**Macaca mulatta VNN1 (Pantetheinase) [F6WUX9]**

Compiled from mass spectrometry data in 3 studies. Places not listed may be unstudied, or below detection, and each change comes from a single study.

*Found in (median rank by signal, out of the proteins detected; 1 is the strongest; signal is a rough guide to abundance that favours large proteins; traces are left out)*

seminal plasma; #200 of 1600 (1 study)
liver; #920 of 4900 (1 study)
ileocecum; #1200 of 5300 (1 study)
kidney; #1300 of 5900 (1 study)
spleen; #1600 of 6400 (1 study)
cecum; #2200 of 6500 (1 study)
duodenum; #2600 of 5900 (1 study)
stomach; #3900 of 6600 (1 study)
fallopian tube; #4200 of 6400 (1 study)

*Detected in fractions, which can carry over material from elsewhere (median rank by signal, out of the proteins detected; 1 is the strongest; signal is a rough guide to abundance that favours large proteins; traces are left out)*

amniotic fluid, depleted of abundant proteins; #270 of 1300 (1 study)

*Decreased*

gestation day 110 vs day 85 — albumin-depleted amniotic fluid from pregnant rhesus macaques — 2.9x (n=7)
gestation day 135 vs day 85 — albumin-depleted amniotic fluid from pregnant rhesus macaques — 2.8x (n=7)